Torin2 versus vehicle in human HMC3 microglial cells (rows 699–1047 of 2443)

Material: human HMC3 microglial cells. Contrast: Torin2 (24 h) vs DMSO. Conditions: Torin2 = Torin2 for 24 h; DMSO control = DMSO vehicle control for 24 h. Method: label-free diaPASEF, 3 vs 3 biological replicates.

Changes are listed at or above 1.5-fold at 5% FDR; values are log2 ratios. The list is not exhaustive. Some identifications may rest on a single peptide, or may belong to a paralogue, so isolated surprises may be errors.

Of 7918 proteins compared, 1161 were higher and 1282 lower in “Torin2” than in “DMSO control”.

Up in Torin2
Gene name	Protein	Log2 ratio	Replicates agreeing
BCL2L13	Bcl-2-like protein 13	+1.0	3/3
POMGNT2	Protein O-linked-mannose beta-1,4-N-acetylglucosaminyltransferase 2	+1.0	3/3
PDPR	Pyruvate dehydrogenase phosphatase regulatory subunit, mitochondrial	+1.0	3/3
SLC43A3	Equilibrative nucleobase transporter 1	+1.0	3/3
ZFPL1	Zinc finger protein-like 1	+1.0	3/3
YPEL1/YPEL3/YPEL2	Protein yippee-like 1	+1.0	3/3
PIGG	GPI ethanolamine phosphate transferase 2, catalytic subunit	+1.0	3/3
C6orf47	Uncharacterized protein C6orf47	+1.0	3/3
CDCA5	Sororin	+1.0	3/3
TYSND1	Peroxisomal leader peptide-processing protease	+1.0	3/3
HIBCH	3-hydroxyisobutyryl-CoA hydrolase, mitochondrial	+1.0	3/3
GOLGA5	Golgin subfamily A member 5	+1.0	3/3
ALG12	Dol-P-Man:Man(7)GlcNAc(2)-PP-Dol alpha-1,6-mannosyltransferase	+1.0	3/3
EARS2	Nondiscriminating glutamyl-tRNA synthetase EARS2, mitochondrial	+1.0	3/3
TRIM59	Tripartite motif-containing protein 59	+1.0	3/3
CREB3L1	Cyclic AMP-responsive element-binding protein 3-like protein 1	+1.0	3/3
CEP68	Centrosomal protein of 68 kDa	+1.0	3/3
PYCR1	Pyrroline-5-carboxylate reductase 1, mitochondrial	+1.0	3/3
GTPBP10	GTP-binding protein 10	+1.0	3/3
YIPF6	Protein YIPF6	+1.0	3/3
FUT8	Alpha-(1,6)-fucosyltransferase	+1.0	3/3
CLCC1	Chloride channel CLIC-like protein 1	+1.0	3/3
RAB21	Ras-related protein Rab-21	+1.0	3/3
SLC30A1	Proton-coupled zinc antiporter SLC30A1	+1.0	3/3
ANKRD13D/ANKRD13A	Ankyrin repeat domain-containing protein 13D	+1.0	3/3
ECHDC1	Ethylmalonyl-CoA decarboxylase	+1.0	3/3
NISCH	Nischarin	+1.0	3/3
NBR1	Next to BRCA1 gene 1 protein	+1.0	3/3
MTNAP1	Mitochondrial nucleoid-associated protein 1	+1.0	3/3
TACO1	Translational activator of cytochrome c oxidase 1	+1.0	3/3
PAXX	Protein PAXX	+1.0	3/3
PALS2	Protein PALS2	+1.0	3/3
MRPS26	Small ribosomal subunit protein mS26	+1.0	3/3
ACSF2	Medium-chain acyl-CoA ligase ACSF2, mitochondrial	+1.0	3/3
GNB3/GNB1/GNB2	Guanine nucleotide-binding protein G(I)/G(S)/G(T) subunit beta-3	+1.0	3/3
TPST2	Protein-tyrosine sulfotransferase 2	+1.0	3/3
ACAD8	Isobutyryl-CoA dehydrogenase, mitochondrial	+1.0	3/3
GPR108	Protein GPR108	+1.0	3/3
RAB27A	Ras-related protein Rab-27A	+1.0	3/3
PRKAB2/PRKAB1	5'-AMP-activated protein kinase subunit beta-2	+1.0	3/3
MGAT4B	Alpha-1,3-mannosyl-glycoprotein 4-beta-N-acetylglucosaminyltransferase B	+1.0	3/3
PARP12	Protein mono-ADP-ribosyltransferase PARP12	+1.0	3/3
ATPAF1	ATP synthase mitochondrial F1 complex assembly factor 1	+1.0	3/3
TST	Thiosulfate sulfurtransferase	+1.0	3/3
ABHD10	Palmitoyl-protein thioesterase ABHD10, mitochondrial	+1.0	3/3
TMED7	Transmembrane emp24 domain-containing protein 7	+1.0	3/3
IARS2	Isoleucine--tRNA ligase, mitochondrial	+1.0	3/3
ACOT1	Acyl-coenzyme A thioesterase 1	+1.0	3/3
CENPN	Centromere protein N	+1.0	3/3
TXNL4A	Thioredoxin-like protein 4A	+1.0	3/3
ETFB	Electron transfer flavoprotein subunit beta	+1.0	3/3
PEX6	Peroxisomal ATPase PEX6	+1.0	3/3
BICD1	Protein bicaudal D homolog 1	+1.0	3/3
NDUFA4	Cytochrome c oxidase subunit NDUFA4	+1.0	3/3
MICALL2/MICALL1	MICAL-like protein 2	+1.0	3/3
ZFP36L1	mRNA decay activator protein ZFP36L1	+1.0	3/3
MT-ND1	NADH-ubiquinone oxidoreductase chain 1	+1.0	3/3
RAP2A/RAP2B/RAP2C	Ras-related protein Rap-2a	+1.0	3/3
ZBTB9	Zinc finger and BTB domain-containing protein 9	+1.0	3/3
TMCC2	Transmembrane and coiled-coil domains protein 2	+1.0	3/3
GLMP	Glycosylated lysosomal membrane protein	+1.0	3/3
SLC15A4	Solute carrier family 15 member 4	+1.0	3/3
JADE2	E3 ubiquitin-protein ligase Jade-2	+1.0	3/3
OXNAD1	Oxidoreductase NAD-binding domain-containing protein 1	+1.0	3/3
GNA12/GNA13	Guanine nucleotide-binding protein subunit alpha-12	+1.0	3/3
PEAR1	Platelet endothelial aggregation receptor 1	+1.0	3/3
ISCA2	Iron-sulfur cluster assembly 2 homolog, mitochondrial	+1.0	3/3
NDUFAF5	Arginine-hydroxylase NDUFAF5, mitochondrial	+1.0	3/3
TPBG	Trophoblast glycoprotein	+1.0	3/3
C1GALT1	Glycoprotein-N-acetylgalactosamine 3-beta-galactosyltransferase 1	+1.0	3/3
CYBRD1	Plasma membrane ascorbate-dependent reductase CYBRD1	+1.0	3/3
BRPF1	Peregrin	+1.0	3/3
ARL10	ADP-ribosylation factor-like protein 10	+1.0	3/3
TMEM123	Porimin	+1.0	3/3
NDFIP1	NEDD4 family-interacting protein 1	+1.0	3/3
NDUFAF4	NADH dehydrogenase [ubiquinone] 1 alpha subcomplex assembly factor 4	+0.9	3/3
TFPI	Tissue factor pathway inhibitor	+0.9	3/3
HSDL1	Inactive hydroxysteroid dehydrogenase-like protein 1	+0.9	3/3
CASP8AP2	CASP8-associated protein 2	+0.9	3/3
B3GALNT2	UDP-GalNAc:beta-1,3-N-acetylgalactosaminyltransferase 2	+0.9	3/3
CREB3	Cyclic AMP-responsive element-binding protein 3	+0.9	3/3
GPRC5A	Retinoic acid-induced protein 3	+0.9	3/3
CD99L2	CD99 antigen-like protein 2	+0.9	3/3
NARS2	Asparaginyl-tRNA synthetase	+0.9	3/3
GORAB	RAB6-interacting golgin	+0.9	3/3
TMEM186	Transmembrane protein 186	+0.9	3/3
GOLGA1	Golgin subfamily A member 1	+0.9	3/3
PMPCA	Mitochondrial-processing peptidase subunit alpha	+0.9	3/3
UQCC4	Ubiquinol-cytochrome c reductase complex assembly factor 4	+0.9	3/3
ATP2B1/ATP2B4	Plasma membrane calcium-transporting ATPase 1	+0.9	3/3
LYRM4	LYR motif-containing protein 4	+0.9	3/3
NDUFA3	NADH dehydrogenase [ubiquinone] 1 alpha subcomplex subunit 3	+0.9	3/3
COQ8B	Atypical kinase COQ8B, mitochondrial	+0.9	3/3
TIMM9	Mitochondrial import inner membrane translocase subunit Tim9	+0.9	3/3
ACAA2	3-ketoacyl-CoA thiolase, mitochondrial	+0.9	3/3
SLC2A3	Solute carrier family 2, facilitated glucose transporter member 3	+0.9	3/3
ERAP2	Endoplasmic reticulum aminopeptidase 2	+0.9	3/3
B3GLCT	Beta-1,3-glucosyltransferase	+0.9	3/3
CDCA3	Cell division cycle-associated protein 3	+0.9	3/3
CREB1/ATF1	Cyclic AMP-responsive element-binding protein 1	+0.9	3/3
SLC20A1	Sodium-dependent phosphate transporter 1	+0.9	3/3
PNPLA4	Patatin-like phospholipase domain-containing protein 4	+0.9	3/3
CDC6	Cell division control protein 6 homolog	+0.9	3/3
HABP2	Factor VII-activating protease	+0.9	3/3
ZBTB17	Zinc finger and BTB domain-containing protein 17	+0.9	3/3
ISOC2	Isochorismatase domain-containing protein 2	+0.9	3/3
COQ6	Ubiquinone biosynthesis monooxygenase COQ6, mitochondrial	+0.9	3/3
MRPS35	Small ribosomal subunit protein mS35	+0.9	3/3
MT-ATP8	ATP synthase F(0) complex subunit 8	+0.9	3/3
ZBTB40	Zinc finger and BTB domain-containing protein 40	+0.9	3/3
LRRC32	Transforming growth factor beta activator LRRC32	+0.9	3/3
SPPL3	Signal peptide peptidase-like 3	+0.9	3/3
SMIM11	Small integral membrane protein 11	+0.9	3/3
MTFMT	Methionyl-tRNA formyltransferase, mitochondrial	+0.9	3/3
TMEM33	Transmembrane protein 33	+0.9	3/3
ATP6V0A2	V-type proton ATPase 116 kDa subunit a 2	+0.9	3/3
GJC1	Gap junction gamma-1 protein	+0.9	3/3
AFG3L2	Mitochondrial inner membrane m-AAA protease component AFG3L2	+0.9	3/3
SUCLG2	Succinate--CoA ligase [GDP-forming] subunit beta, mitochondrial	+0.9	3/3
PRDX5	Peroxiredoxin-5, mitochondrial	+0.9	3/3
XRCC2	DNA repair protein XRCC2	+0.9	3/3
CALCOCO1	Calcium-binding and coiled-coil domain-containing protein 1	+0.9	3/3
RBFA	Putative ribosome-binding factor A, mitochondrial	+0.9	3/3
SPAG4	Sperm-associated antigen 4 protein	+0.9	3/3
PPIF	Peptidyl-prolyl cis-trans isomerase F, mitochondrial	+0.9	3/3
LPO	Lactoperoxidase	+0.9	3/3
GRPEL2	GrpE protein homolog 2, mitochondrial	+0.9	3/3
GSTK1	Glutathione S-transferase kappa 1	+0.9	3/3
UQCRB	Cytochrome b-c1 complex subunit 7	+0.9	3/3
DTX3L	E3 ubiquitin-protein ligase DTX3L	+0.9	3/3
TGIF2	Homeobox protein TGIF2	+0.9	3/3
APOO	MICOS complex subunit MIC26	+0.9	3/3
SPRYD7	SPRY domain-containing protein 7	+0.9	3/3
ARL1	ADP-ribosylation factor-like protein 1	+0.9	3/3
CARS2	Probable cysteine--tRNA ligase, mitochondrial	+0.9	3/3
GOT2	Aspartate aminotransferase, mitochondrial	+0.9	3/3
SELENOK	Selenoprotein K	+0.9	3/3
TOMM22	Mitochondrial import receptor subunit TOM22 homolog	+0.9	3/3
CCDC51	Mitochondrial potassium channel	+0.9	3/3
ARF4/ARF5	ADP-ribosylation factor 4	+0.9	3/3
MTFR2	Mitochondrial fission regulator 2	+0.9	3/3
KDSR	3-ketodihydrosphingosine reductase	+0.9	3/3
CNIH4	Protein cornichon homolog 4	+0.9	3/3
LMBRD2	G-protein coupled receptor-associated protein LMBRD2	+0.9	3/3
GABARAPL1	Gamma-aminobutyric acid receptor-associated protein-like 1	+0.9	3/3
PMPCB	Mitochondrial-processing peptidase subunit beta	+0.9	3/3
VAT1	Synaptic vesicle membrane protein VAT-1 homolog	+0.9	3/3
GPAM	Glycerol-3-phosphate acyltransferase 1, mitochondrial	+0.9	3/3
B4GALT4	Beta-1,4-galactosyltransferase 4	+0.9	3/3
TRMU	Mitochondrial tRNA-specific 2-thiouridylase 1	+0.9	3/3
RAB11A/RAB11B	Ras-related protein Rab-11A	+0.9	3/3
ORC6	Origin recognition complex subunit 6	+0.9	3/3
MMUT	Methylmalonyl-CoA mutase, mitochondrial	+0.9	3/3
HSD17B10	3-hydroxyacyl-CoA dehydrogenase type-2	+0.9	3/3
PPP2R3C	Serine/threonine-protein phosphatase 2A regulatory subunit B'' subunit gamma	+0.9	3/3
ARL8B	ADP-ribosylation factor-like protein 8B	+0.9	3/3
PIGBOS1	Protein PIGBOS1	+0.9	3/3
CENPA	Histone H3-like centromeric protein A	+0.9	3/3
TRMT10C	tRNA methyltransferase 10 homolog C	+0.9	3/3
TMEM219	Insulin-like growth factor-binding protein 3 receptor	+0.9	3/3
PLA2G12A	Group XIIA secretory phospholipase A2	+0.9	3/3
ARL2	ADP-ribosylation factor-like protein 2	+0.9	3/3
TFAM	Transcription factor A, mitochondrial	+0.9	3/3
PRKCSH	Glucosidase 2 subunit beta	+0.9	3/3
COX15	Heme A synthase COX15	+0.9	3/3
TMEM129	E3 ubiquitin-protein ligase TM129	+0.9	3/3
MRPL34	Large ribosomal subunit protein bL34m	+0.9	3/3
HSD17B11	Estradiol 17-beta-dehydrogenase 11	+0.9	3/3
TAX1BP1	Tax1-binding protein 1	+0.9	3/3
PTBP2	Polypyrimidine tract-binding protein 2	+0.9	3/3
ST3GAL6	Type 2 lactosamine alpha-2,3-sialyltransferase	+0.9	3/3
OCLN	Occludin	+0.9	3/3
VEZT	Vezatin	+0.9	3/3
GORASP2	Golgi reassembly-stacking protein 2	+0.9	3/3

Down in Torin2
Symbol	Protein	Log2 ratio	Replicates agreeing
CDKN1A	Cyclin-dependent kinase inhibitor 1	-1.1	3/3
RTF2	Replication termination factor 2	-1.1	3/3
HMGCR	3-hydroxy-3-methylglutaryl-coenzyme A reductase	-1.1	3/3
PET100	Protein PET100 homolog, mitochondrial	-1.1	3/3
COL5A2	Collagen alpha-2(V) chain	-1.1	3/3
AHCYL1/AHCYL2	S-adenosylhomocysteine hydrolase-like protein 1	-1.1	3/3
AP5S1	AP-5 complex subunit sigma-1	-1.1	2/2
SPATS2	Spermatogenesis-associated serine-rich protein 2	-1.1	3/3
PFDN4	Prefoldin subunit 4	-1.1	3/3
CHURC1	Protein Churchill	-1.1	3/3
CFAP36	Cilia- and flagella-associated protein 36	-1.1	3/3
ABLIM3	Actin-binding LIM protein 3	-1.1	3/3
C12orf57	Protein C10	-1.1	3/3
LRP8	Low-density lipoprotein receptor-related protein 8	-1.1	3/3
FUCA1	Tissue alpha-L-fucosidase	-1.1	3/3
NAA35	N-alpha-acetyltransferase 35, NatC auxiliary subunit	-1.0	3/3
MND1	Meiotic nuclear division protein 1 homolog	-1.0	3/3
ANP32A	Acidic leucine-rich nuclear phosphoprotein 32 family member A	-1.0	3/3
MED21	Mediator of RNA polymerase II transcription subunit 21	-1.0	3/3
SLC49A4	Solute carrier family 49 member 4	-1.0	3/3
BBX	HMG box transcription factor BBX	-1.0	3/3
ST3GAL5	Lactosylceramide alpha-2,3-sialyltransferase	-1.0	3/3
CSRP2	Cysteine and glycine-rich protein 2	-1.0	3/3
MRTFA/MRTFB	Myocardin-related transcription factor A	-1.0	3/3
NFATC2IP	NFATC2-interacting protein	-1.0	3/3
RSBN1	Lysine-specific demethylase 9	-1.0	3/3
RNF20	E3 ubiquitin-protein ligase BRE1A	-1.0	3/3
EMILIN3	EMILIN-3	-1.0	3/3
CELSR1	Cadherin EGF LAG seven-pass G-type receptor 1	-1.0	3/3
MED24	Mediator of RNA polymerase II transcription subunit 24	-1.0	3/3
EIF4H	Eukaryotic translation initiation factor 4H	-1.0	3/3
IQCJ-SCHIP1/SCHIP1	IQCJ-SCHIP1 readthrough transcript protein	-1.0	3/3
NINL	Ninein-like protein	-1.0	3/3
CAMSAP1	Calmodulin-regulated spectrin-associated protein 1	-1.0	3/3
FAM107B	Protein FAM107B	-1.0	3/3
TCF12	Transcription factor 12	-1.0	3/3
RAD54L2	Helicase ARIP4	-1.0	3/3
NRIP1	Nuclear receptor-interacting protein 1	-1.0	3/3
CCDC50	Coiled-coil domain-containing protein 50	-1.0	3/3
AIF1L	Allograft inflammatory factor 1-like	-1.0	3/3
HIGD2A	HIG1 domain family member 2A, mitochondrial	-1.0	3/3
TANGO6	Transport and Golgi organization protein 6 homolog	-1.0	3/3
MEIS1	Homeobox protein Meis1	-1.0	3/3
USP13	Ubiquitin carboxyl-terminal hydrolase 13	-1.0	3/3
SIK2	Serine/threonine-protein kinase SIK2	-1.0	3/3
MAT2A	S-adenosylmethionine synthase isoform type-2	-1.0	3/3
SEPTIN10	Septin-10	-1.0	3/3
HELLS	Lymphoid-specific helicase	-1.0	3/3
ANKZF1	tRNA endonuclease ANKZF1	-1.0	3/3
EIF5A	Eukaryotic translation initiation factor 5A-1	-1.0	3/3
ALKBH7	Alpha-ketoglutarate-dependent dioxygenase alkB homolog 7, mitochondrial	-1.0	3/3
RFLNB	Refilin-B	-1.0	3/3
SCPEP1	Retinoid-inducible serine carboxypeptidase	-1.0	3/3
HDAC7	Histone deacetylase 7	-1.0	3/3
CSDE1	Cold shock domain-containing protein E1	-1.0	3/3
IGFBP7	Insulin-like growth factor-binding protein 7	-1.0	3/3
MED15	Mediator of RNA polymerase II transcription subunit 15	-1.0	3/3
SH3RF1	E3 ubiquitin-protein ligase SH3RF1	-1.0	3/3
FBXO3	F-box only protein 3	-1.0	3/3
FAF1	FAS-associated factor 1	-1.0	3/3
PLCB3	1-phosphatidylinositol 4,5-bisphosphate phosphodiesterase beta-3	-1.0	3/3
AMFR	E3 ubiquitin-protein ligase AMFR	-1.0	3/3
EAPP	E2F-associated phosphoprotein	-1.0	3/3
FOXJ2	Forkhead box protein J2	-1.0	3/3
CNOT2	CCR4-NOT transcription complex subunit 2	-1.0	3/3
TNFAIP1	BTB/POZ domain-containing adapter for CUL3-mediated RhoA degradation protein 2	-1.0	3/3
GTF2E1	General transcription factor IIE subunit 1	-1.0	3/3
TCEAL4	Transcription elongation factor A protein-like 4	-1.0	3/3
CDKN2AIPNL	CDKN2AIP N-terminal-like protein	-1.0	3/3
RNPEPL1	Aminopeptidase RNPEPL1	-1.0	3/3
USP11	Ubiquitin carboxyl-terminal hydrolase 11	-1.0	3/3
PCIF1	mRNA (2'-O-methyladenosine-N(6)-)-methyltransferase	-1.0	3/3
FBN2	Fibrillin-2	-1.0	3/3
PEG10	Retrotransposon-derived protein PEG10	-1.0	3/3
WDR62	WD repeat-containing protein 62	-1.0	3/3
SCN5A/SCN11A/SCN10A	Sodium channel protein type 5 subunit alpha	-1.0	3/3
GMNN	Geminin	-1.0	3/3
STK24	Serine/threonine-protein kinase 24	-1.0	3/3
COMMD1	COMM domain-containing protein 1	-1.0	3/3
PHPT1	14 kDa phosphohistidine phosphatase	-1.0	3/3
ASPHD1	Aspartate beta-hydroxylase domain-containing protein 1	-1.0	3/3
UBR3	E3 ubiquitin-protein ligase UBR3	-1.0	3/3
COL12A1	Collagen alpha-1(XII) chain	-1.0	3/3
QSOX1	Sulfhydryl oxidase 1	-1.0	3/3
ULBP2	UL16-binding protein 2	-1.0	3/3
MAP4	Microtubule-associated protein 4	-1.0	3/3
ATN1	Atrophin-1	-1.0	3/3
PRDX1/PRDX4	Peroxiredoxin-1	-1.0	3/3
S100A13	Protein S100-A13	-1.0	3/3
PFDN5	Prefoldin subunit 5	-1.0	3/3
PLBD2	Putative phospholipase B-like 2	-1.0	3/3
DERA	Deoxyribose-phosphate aldolase	-1.0	3/3
PPM1G	Protein phosphatase 1G	-1.0	3/3
CLASRP	CLK4-associating serine/arginine rich protein	-1.0	3/3
DAPK3	Death-associated protein kinase 3	-1.0	3/3
GUSB	Beta-glucuronidase	-1.0	3/3
NKX2-1	Homeobox protein Nkx-2.1	-1.0	3/3
PSRC1	Proline/serine-rich coiled-coil protein 1	-1.0	3/3
PIN1	Peptidyl-prolyl cis-trans isomerase NIMA-interacting 1	-1.0	3/3
MATN3	Matrilin-3	-1.0	3/3
SPC25	Kinetochore protein Spc25	-1.0	3/3
FOCAD	Focadhesin	-1.0	3/3
C11orf98	Uncharacterized protein C11orf98	-1.0	3/3
METTL3	N(6)-adenosine-methyltransferase catalytic subunit METTL3	-1.0	3/3
PYGO2	Pygopus homolog 2	-1.0	3/3
F3	Tissue factor	-1.0	3/3
ZNF106	Zinc finger protein 106	-1.0	3/3
SLBP	Histone RNA hairpin-binding protein	-1.0	3/3
PTGFRN	Prostaglandin F2 receptor negative regulator	-1.0	3/3
RIOK1	Serine/threonine-protein kinase RIO1	-1.0	3/3
UBE2A	Ubiquitin-conjugating enzyme E2 A	-1.0	3/3
CPSF6	Cleavage and polyadenylation specificity factor subunit 6	-1.0	3/3
ZYX	Zyxin	-1.0	3/3
CEP170B	Centrosomal protein of 170 kDa protein B	-1.0	3/3
RPS15	Small ribosomal subunit protein uS19	-1.0	3/3
MRNIP	MRN complex-interacting protein	-1.0	3/3
E2F1	Transcription factor E2F1	-1.0	3/3
SRSF11	Serine/arginine-rich splicing factor 11	-1.0	3/3
UBE2W	Ubiquitin-conjugating enzyme E2 W	-1.0	3/3
PRMT9	Protein arginine N-methyltransferase 9	-1.0	3/3
ARID5B	AT-rich interactive domain-containing protein 5B	-1.0	3/3
PBX1/PBX2	Pre-B-cell leukemia transcription factor 1	-1.0	3/3
PPP4C	Serine/threonine-protein phosphatase 4 catalytic subunit	-1.0	3/3
LUC7L3	Luc7-like protein 3	-1.0	3/3
AXIN1	Axin-1	-1.0	3/3
HEATR3	HEAT repeat-containing protein 3	-1.0	3/3
C3orf38	Uncharacterized protein C3orf38	-1.0	3/3
MTMR2	Phosphatidylinositol-3,5-bisphosphate 3-phosphatase MTMR2	-1.0	3/3
OGFOD1	Prolyl 3-hydroxylase OGFOD1	-1.0	3/3
PKP2	Plakophilin-2	-1.0	3/3
TUBA1A	Tubulin alpha-1A chain	-1.0	3/3
SEPTIN9	Septin-9	-1.0	3/3
KIF1B	Kinesin-like protein KIF1B	-1.0	3/3
MRC2	C-type mannose receptor 2	-1.0	3/3
SACS	Sacsin	-1.0	3/3
NANS	N-acetylneuraminate-9-phosphate synthase	-1.0	3/3
QSER1	Glutamine and serine-rich protein 1	-1.0	3/3
GPBP1L1	Vasculin-like protein 1	-1.0	3/3
UBE2T	Ubiquitin-conjugating enzyme E2 T	-1.0	3/3
COL4A1/COL4A5	Collagen alpha-1(IV) chain	-1.0	3/3
MLF2	Myeloid leukemia factor 2	-1.0	3/3
BTG3	Protein BTG3	-1.0	3/3
ANP32B	Acidic leucine-rich nuclear phosphoprotein 32 family member B	-1.0	3/3
NCAPD3	Condensin-2 complex subunit D3	-1.0	3/3
COMMD8	COMM domain-containing protein 8	-1.0	3/3
MON1B	Vacuolar fusion protein MON1 homolog B	-1.0	3/3
EDRF1	Erythroid differentiation-related factor 1	-0.9	3/3
ASB3	Ankyrin repeat and SOCS box protein 3	-0.9	3/3
DCK	Deoxycytidine kinase	-0.9	3/3
RSBN1L	Lysine-specific demethylase RSBN1L	-0.9	3/3
AAR2	Protein AAR2 homolog	-0.9	3/3
GPKOW	G-patch domain and KOW motifs-containing protein	-0.9	3/3
RBM12	RNA-binding protein 12	-0.9	3/3
RPL38	Large ribosomal subunit protein eL38	-0.9	3/3
CTSZ	Cathepsin Z	-0.9	3/3
UBR7	Putative E3 ubiquitin-protein ligase UBR7	-0.9	3/3
PTPN13	Tyrosine-protein phosphatase non-receptor type 13	-0.9	3/3
CNN3	Calponin-3	-0.9	3/3
DCUN1D4/DCUN1D5	DCN1-like protein 4	-0.9	3/3
CDC123	Translation initiation factor eIF2 assembly protein	-0.9	3/3
MCMBP	Mini-chromosome maintenance complex-binding protein	-0.9	3/3
ANKRD54	Ankyrin repeat domain-containing protein 54	-0.9	3/3
EPS8L2	Epidermal growth factor receptor kinase substrate 8-like protein 2	-0.9	3/3
NELFA	Negative elongation factor A	-0.9	3/3
FHL2	Four and a half LIM domains protein 2	-0.9	3/3
GALT	Galactose-1-phosphate uridylyltransferase	-0.9	3/3
CLASP2/CLASP1	CLIP-associating protein 2	-0.9	3/3
PKN1	Serine/threonine-protein kinase N1	-0.9	3/3
ECM1	Extracellular matrix protein 1	-0.9	3/3
UBE2C	Ubiquitin-conjugating enzyme E2 C	-0.9	3/3
EML4	Echinoderm microtubule-associated protein-like 4	-0.9	3/3
CAND2/CAND1	Cullin-associated NEDD8-dissociated protein 2	-0.9	3/3
FAM89B	Leucine repeat adapter protein 25	-0.9	3/3
CHCHD2	Coiled-coil-helix-coiled-coil-helix domain-containing protein 2	-0.9	3/3
RASAL2	Ras GTPase-activating protein nGAP	-0.9	3/3